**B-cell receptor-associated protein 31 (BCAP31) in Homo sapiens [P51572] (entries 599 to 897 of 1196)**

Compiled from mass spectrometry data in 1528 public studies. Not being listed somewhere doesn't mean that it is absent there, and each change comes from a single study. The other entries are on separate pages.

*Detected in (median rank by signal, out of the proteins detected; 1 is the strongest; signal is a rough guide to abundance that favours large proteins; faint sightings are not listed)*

• EGI-1 cells; rank 1000 of 5800 (1 study)
• HFF-1 cells (Homo sapiens with Monkeypox virus); rank 730 of 3000 (1 study)
• iPSC-derived neurons; rank 1100 of 6900 (5 studies, 500 to 4600)
• HMEC-1 cells; rank 780 of 3300 (1 study)
• retina; rank 860 of 4100 (2 studies, 320 to 1400)
• internal thoracic artery endothelial cells; rank 740 of 3000 (1 study)
• ileal surface epithelium; rank 440 of 1100 (1 study)
• BJ fibroblasts; rank 680 of 2500 (1 study)
• cerebral organoids; rank 1000 of 5400 (9 studies, middle half 870 to 1300)
• MNT-1 cells; rank 1000 of 5800 (2 studies, 330 to 1800)
• MOLT-4 cells; rank 1000 of 5600 (2 studies, 870 to 1200)
• OVCAR-8 cells; rank 1100 of 6000 (3 studies, 1100 to 1200)
• UPMM3 cells; rank 790 of 3200 (1 study)
• stem cell-derived cardiomyocyte aggregates; rank 880 of 4000 (1 study)
• prostate; rank 700 of 2500 (3 studies, 290 to 1600)
• endometrium; rank 880 of 4000 (1 study)
• AGS cells; rank 1000 of 5300 (3 studies, 940 to 1600)
• occipital cortex; rank 870 of 3800 (1 study)
• HCC1937 cells; rank 890 of 4100 (1 study)
• saliva; rank 480 of 1200 (1 study)
• Hs68 cells; rank 480 of 1200 (1 study)
• premotor cortex; rank 850 of 3700 (1 study)
• low-grade serous ovarian cancer cells; rank 820 of 3400 (1 study)
• AC16 cells (Homo sapiens with Severe acute respiratory syndrome coronavirus 2); rank 930 of 4400 (1 study)
• NCM460 cells; rank 520 of 1300 (1 study)
• small airway; rank 720 of 2600 (1 study)
• neural stem cell spheroids; rank 730 of 2600 (1 study)
• ChiPS4 cells; rank 880 of 3900 (1 study)
• HUVEC-CS cells; rank 1100 of 5900 (1 study)
• peripheral blood leukocytes; rank 910 of 4100 (1 study)
• DU145 cells; rank 1100 of 6200 (2 studies, 840 to 1400)
• Hs 766T cells; rank 700 of 2400 (2 studies, 410 to 990)
• HEK293T cells (Homo sapiens with Human immunodeficiency virus 1); rank 430 of 890 (1 study)
• Burkitt lymphoma tumor; rank 1000 of 4900 (1 study)
• brain microvascular endothelial cells; rank 1000 of 4900 (5 studies, 820 to 1000)
• lymphoma cell lines; rank 1400 of 9100 (1 study)
• activated CD4+ T cells; rank 840 of 3400 (1 study)
• MCF7-TR cells; rank 510 of 1300 (1 study)
• hTERT RPE-1 cells; rank 1200 of 7100 (3 studies, 470 to 2200)
• lung airway cells; rank 560 of 1500 (1 study)
• vertebra; rank 1100 of 5700 (1 study)
• KYSE-270 cells; rank 1300 of 8300 (1 study)
• JJN-3 cells; rank 1300 of 8400 (1 study)
• alveolar type 2 epithelial cells; rank 740 of 2600 (1 study)
• prostate tumor orthograft (Homo sapiens with Mus musculus); rank 760 of 2700 (1 study)
• UMRC-2 cells; rank 720 of 2400 (1 study)
• Huh-7 Lunet cells; rank 760 of 2700 (1 study)
• gastric tumor tissue; rank 570 of 1500 (1 study)
• Capan-2 cells; rank 720 of 2400 (3 studies, 420 to 1200)
• uterosacral ligament; rank 440 of 870 (1 study)
• oral squamous cell carcinoma; rank 1000 of 4600 (1 study)
• RPTEC/TERT1 cells; rank 870 of 3300 (2 studies, 570 to 1200)
• CCRF-CEM cells; rank 900 of 3600 (1 study)
• colorectal adenoma; rank 1100 of 5200 (2 studies, 670 to 1500)
• CD8+ T cells; rank 730 of 2400 (4 studies, 220 to 950)
• HPAC cells; rank 740 of 2400 (3 studies, 660 to 800)
• PC-3 and PC-3M cells; rank 770 of 2600 (1 study)
• uterine fluid; rank 740 of 2400 (1 study)
• pelvis bone marrow; rank 1100 of 5500 (1 study)
• IMR-32 cells; rank 850 of 3200 (1 study)
• HL-60 cells; rank 1100 of 5400 (5 studies, 180 to 2100)
• umbilical cord blood; rank 710 of 2200 (1 study)
• HBEC3-KT cells; rank 1000 of 4600 (1 study)
• PEER cells; rank 890 of 3400 (1 study)
• skeletal muscle myotubes; rank 900 of 3400 (2 studies, 870 to 930)
• epiretinal membrane; rank 520 of 1200 (1 study)
• ACH-3P cells; rank 780 of 2600 (1 study)
• cancer cell lines; rank 1300 of 6900 (2 studies, 410 to 2200)
• WM-266-4 cells; rank 770 of 2500 (1 study)
• HK-2 cells (Homo sapiens with Severe acute respiratory syndrome coronavirus 2); rank 1000 of 4300 (1 study)
• 1411H cells; rank 710 of 2100 (1 study)
• BT-474 cells; rank 1200 of 6100 (3 studies, 970 to 1900)
• NT2 cells; rank 1200 of 6100 (2 studies, 890 to 1500)
• SU.86.86 cells; rank 1400 of 7900 (1 study)
• monocytes (Homo sapiens with Zika virus); rank 830 of 2800 (1 study)
• paraganglioma; rank 920 of 3500 (1 study)
• trophectoderm stem cells; rank 860 of 3000 (1 study)
• stem cell-derived islets; rank 1100 of 4700 (1 study)
• circulating osteoprogenitor cells; rank 840 of 2900 (1 study)
• CFPAC-1 cells; rank 740 of 2200 (2 studies, 590 to 890)
• H4 neuroglioma cells; rank 940 of 3500 (1 study)
• P12-ICHIKAWA cells; rank 920 of 3300 (1 study)
• ECRF24 cells; rank 920 of 3300 (1 study)
• hCMEC/D3 cells; rank 1200 of 5500 (2 studies, 1000 to 1300)
• A431/CCKBR cells; rank 960 of 3500 (1 study)
• LUHMES cells; rank 1100 of 4700 (2 studies, 680 to 1500)
• olfactory bulb; rank 900 of 3000 (2 studies, 340 to 1400)
• NT2-D1 cells; rank 1100 of 4800 (1 study)
• parietal cortex; rank 990 of 3700 (1 study)
• BT40 cells; rank 1100 of 4600 (1 study)
• femoral artery; rank 990 of 3600 (1 study)
• LN-229 cells; rank 730 of 2000 (2 studies, 580 to 870)
• glomeruli; rank 1000 of 3800 (2 studies)
• PANC-1 and stellate cell co-culture; rank 770 of 2200 (1 study)
• cardiac microtissue; rank 950 of 3300 (1 study)
• MOLT-16 cells; rank 970 of 3400 (1 study)
• urinary bladder; rank 920 of 3100 (2 studies, 840 to 1000)
• MKL-1 cells (Homo sapiens with Merkel cell polyomavirus); rank 1000 of 3900 (1 study)
• A2780 cells; rank 1400 of 7300 (3 studies, 1200 to 4000)
• pheochromocytoma cells; rank 1000 of 3600 (1 study)
• MOLM-13 cells; rank 1200 of 4800 (4 studies, 530 to 1700)
• frontal cortex; rank 1100 of 3900 (4 studies, 580 to 1200)
• perirhinal cortex; rank 1200 of 4900 (1 study)
• SW48 cells; rank 980 of 3400 (1 study)
• medulla oblongata; rank 920 of 2900 (1 study)
• naive T cells; rank 1200 of 5400 (1 study)
• OSU-CLL cells; rank 500 of 840 (1 study)
• LOUCY cells; rank 1000 of 3600 (1 study)
• left ventricle; rank 1200 of 5000 (5 studies, 930 to 1700)
• blastocyst; rank 1300 of 5800 (1 study)
• high-grade glioma; rank 1000 of 3500 (2 studies, 670 to 1400)
• memory T cells; rank 1300 of 5500 (1 study)
• NUGC cells; rank 820 of 2200 (1 study)
• Caki-2 cells; rank 990 of 3300 (1 study)
• ALL-SIL cells; rank 1000 of 3300 (1 study)
• SUP-T1 cells; rank 900 of 2700 (2 studies, 870 to 930)
• air-liquid interface bronchial epithelial cultures (Homo sapiens with Rhinovirus C); rank 760 of 1900 (1 study)
• brain; rank 1200 of 4500 (4 studies, 730 to 1700)
• hepatic progenitor cells; rank 1000 of 3400 (1 study)
• PL45 cells; rank 870 of 2500 (1 study)
• kidney organoids; rank 1100 of 3800 (2 studies, 490 to 1700)
• hepatocyte-like cells; rank 1000 of 3300 (1 study)
• lymph node perfusate; rank 680 of 1500 (1 study)
• C1R cells; rank 840 of 2200 (1 study)
• imBMEP-A cells; rank 1000 of 3500 (1 study)
• thymus; rank 990 of 3100 (1 study)
• organotypic epidermis; rank 1500 of 6700 (1 study)
• SKM-1 cells; rank 1400 of 6000 (1 study)
• lung alveoli; rank 740 of 1700 (1 study)
• ReN-derived astrocytes; rank 870 of 2300 (1 study)
• iPSC-derived midbrain dopaminergic neurons; rank 1500 of 6800 (2 studies, 300 to 2700)
• SUIT-2 cells; rank 870 of 2300 (2 studies, 620 to 1100)
• H4 cells; rank 1300 of 5100 (1 study)
• iPS cells; rank 1100 of 3800 (4 studies, 700 to 1600)
• substantia nigra; rank 1300 of 5000 (2 studies, 1200 to 1500)
• cultured adipocytes; rank 1400 of 6000 (1 study)
• KARPAS-45 cells; rank 1100 of 3400 (1 study)
• myospheres; rank 940 of 2500 (1 study)
• Huh7 cells (Homo sapiens with Dengue virus); rank 810 of 1800 (1 study)
• occipital artery; rank 1200 of 4200 (1 study)
• Purkinje cells; rank 1100 of 3400 (1 study)
• entorhinal cortex; rank 1300 of 4800 (1 study)
• leukocytes; rank 560 of 880 (1 study)
• medulloblastoma tumor; rank 1700 of 8300 (1 study)
• SK-N-BE(2)-C cells; rank 1300 of 4700 (1 study)
• CHLA-266 cells; rank 1000 of 2700 (1 study)
• left atrial appendage; rank 900 of 2200 (1 study)
• LNCaP-abl cells; rank 840 of 1900 (1 study)
• cerebral cortex; rank 1500 of 5500 (5 studies, 620 to 3700)
• hippocampal graft (Homo sapiens with Mus musculus); rank 1700 of 7600 (1 study)
• soleus muscle; rank 1400 of 4700 (2 studies, 750 to 2000)
• frontal lobe; rank 1100 of 3000 (1 study)
• RD cells (Homo sapiens with Enterovirus A71); rank 1000 of 2600 (1 study)
• HMC3 cells; rank 1800 of 8100 (2 studies, 390 to 3200)
• sensorimotor cortex; rank 1100 of 3200 (1 study)
• heart; rank 1100 of 2800 (5 studies, 640 to 1400)
• medulloblastoma; rank 1800 of 7700 (2 studies, 1700 to 1900)
• aortic smooth muscle cells; rank 1500 of 5300 (1 study)
• MKN cells; rank 960 of 2200 (1 study)
• WaGa cells (Homo sapiens with Merkel cell polyomavirus); rank 1300 of 4200 (1 study)
• CA1 region of hippocampus; rank 1500 of 5300 (1 study)
• alveoli; rank 770 of 1400 (1 study)
• temporal lobe; rank 1300 of 3800 (1 study)
• white matter; rank 1200 of 3100 (4 studies, 880 to 1400)
• THP-1 cells (Homo sapiens with Semliki Forest virus); rank 1500 of 4900 (1 study)
• WPMY-1 cells; rank 1200 of 3100 (1 study)
• mammary xenograft tumor (Homo sapiens with Mus musculus); rank 1900 of 8100 (1 study)
• MDA-MB-436 cells; rank 860 of 1600 (1 study)
• heart left ventricle; rank 1600 of 5500 (3 studies, 580 to 1800)
• BT12 cells; rank 1000 of 2400 (1 study)
• Huh7 cells (Homo sapiens with Poliovirus); rank 910 of 1800 (1 study)
• middle temporal gyrus; rank 1200 of 3200 (1 study)
• skeletal muscle fibers; rank 1000 of 2100 (4 studies, 760 to 1200)
• QBI-293 cells; rank 1800 of 7000 (1 study)
• NCI-H838 cells; rank 1200 of 3100 (1 study)
• cerebellar cortex; rank 840 of 1500 (1 study)
• astrocytes; rank 1400 of 4000 (3 studies, 120 to 1700)
• tonsil; rank 1300 of 3600 (2 studies, 1200 to 1400)
• PeTa cells; rank 1400 of 3700 (1 study)
• brainstem organoids; rank 1200 of 3000 (1 study)
• lymphoblastoid cells; rank 1300 of 3600 (2 studies, 1300 to 1400)
• temporal artery; rank 1500 of 4200 (1 study)
• ACHN cells; rank 1300 of 3400 (1 study)
• right ventricle myocardium; rank 1200 of 2600 (1 study)
• bone marrow mesenchymal progenitor cells; rank 1300 of 3500 (1 study)
• pelvis; rank 1700 of 5400 (1 study)
• lentoid bodies; rank 2200 of 8700 (1 study)
• OCI-Ly1 cells; rank 2100 of 7900 (1 study)
• skeletal muscle; rank 1200 of 2600 (12 studies, middle half 960 to 1400)
• lymph node; rank 1100 of 2000 (1 study)
• 3D intestinal model (Homo sapiens with Entamoeba histolytica); rank 840 of 1200 (1 study)
• bile; rank 1100 of 2000 (2 studies, 1000 to 1100)
• skull bone marrow; rank 1600 of 4300 (1 study)
• HPB-ALL cells; rank 1400 of 3200 (1 study)
• gastric tumor tissue immune cells; rank 980 of 1600 (1 study)
• bone marrow leukemic blasts; rank 1100 of 2200 (1 study)
• pancreatic tumor epithelium; rank 1400 of 3200 (1 study)
• COR-L24 cells; rank 2300 of 8500 (1 study)
• Tig120 fibroblasts; rank 1500 of 3500 (1 study)
• meninges; rank 1300 of 2800 (2 studies, 870 to 1800)
• adipose-derived stem cells; rank 1400 of 3100 (1 study)
• cardiac organoids; rank 1800 of 5200 (2 studies, 1700 to 1900)
• cartilage chondrocytes; rank 1400 of 3100 (1 study)
• rectal cancer; rank 1600 of 4000 (1 study)
• skull; rank 1600 of 4200 (2 studies, 1200 to 2100)
• TIG-3 cells; rank 2100 of 6700 (1 study)
• jejunal enteroids; rank 2100 of 6700 (1 study)
• placenta; rank 1000 of 1600 (3 studies, 820 to 1300)
• diffuse intrinsic pontine glioma cells; rank 1500 of 3300 (1 study)
• duodenum; rank 1000 of 1500 (1 study)
• HK-2 cells; rank 1800 of 4600 (2 studies, 480 to 3100)
• left ventricle myocardium; rank 1400 of 2700 (1 study)
• RT-112 cells; rank 1400 of 2600 (2 studies, 960 to 1700)
• ocular surface; rank 1100 of 1600 (1 study)
• HBLAK cells; rank 1300 of 2400 (1 study)
• myocardium; rank 1400 of 2800 (1 study)
• Patu-T cells; rank 1400 of 2800 (1 study)
• H1792 cells; rank 1500 of 2900 (1 study)
• glomerulus; rank 1200 of 1900 (3 studies, 1200 to 1400)
• anus; rank 1400 of 2600 (1 study)
• JeKo-1 cells; rank 2100 of 5500 (1 study)
• CD8+ T cell clones; rank 1500 of 2800 (1 study)
• thyroid; rank 1200 of 1900 (3 studies, 440 to 1500)
• cultured breast cell line; rank 2300 of 6900 (1 study)
• vertebra bone marrow; rank 2100 of 5400 (1 study)
• Huh7 cells (Homo sapiens with Zika virus); rank 1200 of 1800 (1 study)
• H292 cells; rank 1200 of 1700 (1 study)
• amygdala; rank 1200 of 1700 (1 study)
• hematopoietic stem cells; rank 1700 of 3500 (1 study)
• mammary epithelial and breast cancer cell lines; rank 1900 of 4300 (1 study)
• iris; rank 1500 of 2800 (1 study)
• B-ALL cells; rank 1200 of 1800 (1 study)
• D283 Med cells; rank 2900 of 9600 (1 study)
• NCI-H292 cells; rank 1400 of 2000 (1 study)
• iPSC-derived endothelial cells; rank 2600 of 6700 (1 study)
• cortical neurons; rank 1500 of 2200 (1 study)
• choroid plexus organoids; rank 2600 of 6300 (1 study)
• SW1710 cells; rank 1600 of 2500 (1 study)
• tumor interstitial fluid; rank 1600 of 2200 (1 study)
• A1847 cells; rank 2200 of 4400 (1 study)
• motor cortex; rank 1800 of 3000 (1 study)
• colon cancer cells; rank 2700 of 6100 (1 study)
• dental plaque (microbial community with Homo sapiens); rank 1700 of 2500 (1 study)
• H9 embryonic stem cells; rank 2300 of 4600 (1 study)
• jejunal mucosa; rank 2800 of 6400 (1 study)
• epidermis of skin equivalent; rank 2200 of 3700 (1 study)
• dentate gyrus; rank 2600 of 4900 (1 study)
• teratoma; rank 2200 of 3400 (1 study)
• HFF cells infected with parasites (Toxoplasma gondii with Homo sapiens); rank 2500 of 4000 (1 study)
• HFFF-TERT fibroblasts (Homo sapiens with human cytomegalovirus); rank 3200 of 5800 (1 study)
• TT cells; rank 3900 of 8100 (1 study)

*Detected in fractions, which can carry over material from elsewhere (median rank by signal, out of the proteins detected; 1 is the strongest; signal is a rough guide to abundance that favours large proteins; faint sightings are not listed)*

• HEK293T cells, REEP5-positive ER membrane vesicles; rank 8 of 3700 (1 study)
• HEK293T cells, SEC61b-positive ER membrane vesicles; rank 15 of 1700 (1 study)
• ARPE-19 cells, late endosomes; rank 20 of 2400 (1 study)
• monocyte-derived macrophages, cell surface; rank 18 of 890 (1 study)
• THP-1 macrophages, lipid droplets; rank 29 of 1600 (1 study)
• metastatic melanoma tissue, extracellular vesicles; rank 67 of 6000 (1 study)
• P493-6 cells, membranes; rank 55 of 2700 (1 study)
• appendix, lysosome-enriched fraction; rank 50 of 2100 (1 study)
• glioblastoma cells, mitochondria-associated membranes; rank 98 of 7500 (1 study)
• SHEP21N cells, membranes; rank 70 of 3200 (1 study)
• myoblasts, membranes; rank 74 of 3000 (1 study)
• adipocytes, extracellular vesicles; rank 46 of 920 (1 study)
• SH-SY5Y cells, plasma membrane; rank 100 of 4600 (1 study)
• A549 cells, early endosomes (Homo sapiens with Influenza A virus); rank 130 of 7400 (1 study)
• Ewing sarcoma xenograft tumors, plasma membrane (Homo sapiens with Mus musculus); rank 68 of 1800 (1 study)
• NCI-H358 cells in decellularized lung scaffold, extracellular matrix extract (Homo sapiens with Rattus norvegicus); rank 89 of 3000 (1 study)
• MCF7 cells, membrane and organelle fraction; rank 72 of 1800 (1 study)
• lung adenocarcinoma cell lines, membranes; rank 80 of 2200 (1 study)
• MCF-7 cells, extracellular vesicles; rank 70 of 1500 (2 studies, 50 to 90)
• SUM159PT cells, lipid droplets; rank 46 of 620 (1 study)
• fibroblasts, organelles; rank 170 of 6700 (1 study)
• HEK293T cells, lysosomes; rank 110 of 2700 (1 study)
• NLF cells, plasma membrane; rank 140 of 4300 (1 study)
• PC-3 cells, membranes; rank 150 of 4600 (1 study)
• neuroblastoma xenograft, plasma membrane; rank 150 of 4300 (1 study)
• NBL-S cells, plasma membrane; rank 160 of 4800 (1 study)
• MDA-MB-231 cells, membranes; rank 150 of 4300 (1 study)
• fibroblasts, organelles (Homo sapiens with Murine respirovirus); rank 190 of 6700 (1 study)
• A549 cells, late endosomes (Homo sapiens with Influenza A virus); rank 210 of 7200 (1 study)
• rhabdomyosarcoma cells, membranes; rank 170 of 4500 (1 study)
• ARPE-19 cells, early endosomes; rank 130 of 2600 (1 study)
• BJ fibroblasts, protein aggregates; rank 100 of 1500 (1 study)
• NGP cells, plasma membrane; rank 190 of 5500 (1 study)
• Caco-2 cells, membranes; rank 150 of 2600 (1 study)
• HEK293 cells, soluble fraction; rank 190 of 4300 (1 study)
• MCF7 cells, nucleus; rank 92 of 980 (1 study)
• liver, microsomes; rank 190 of 3800 (1 study)
• PNT2 cells, membranes; rank 170 of 3000 (1 study)
• adipocytes, mitochondria; rank 150 of 2000 (1 study)
• pancreatic cancer cell lines, cell surface; rank 200 of 3600 (1 study)
• HEK293 cells, mitochondria; rank 200 of 3400 (5 studies, 72 to 530)
• breast, extracellular matrix; rank 81 of 540 (1 study)
• U2OS cells, mitochondrial membranes; rank 210 of 3600 (1 study)
• MRC-5 cells, membranes; rank 190 of 2800 (1 study)
• NCCIT cells, membranes; rank 210 of 3400 (1 study)
• K562 cells, lysosomes; rank 220 of 3700 (1 study)
• hippocampus, RIPA buffer extract; rank 230 of 4200 (1 study)
• HEK293 cells, nucleoplasm; rank 240 of 4000 (1 study)